A0A3B6QM83 (Transmembrane 9 superfamily member), Triticum aestivum

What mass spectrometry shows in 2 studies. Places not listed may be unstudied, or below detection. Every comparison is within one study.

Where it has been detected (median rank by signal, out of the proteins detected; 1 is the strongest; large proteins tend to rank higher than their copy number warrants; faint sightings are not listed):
  leaf — #2400 of 4100 (1 study)
  root — #3400 of 6100 (1 study)

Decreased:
  drought (20% PEG-6000, 8 days) vs control [leaves of hydroponically grown wheat seedlings (cultivar Leningradskaya 6)]: 2.2× (n=3)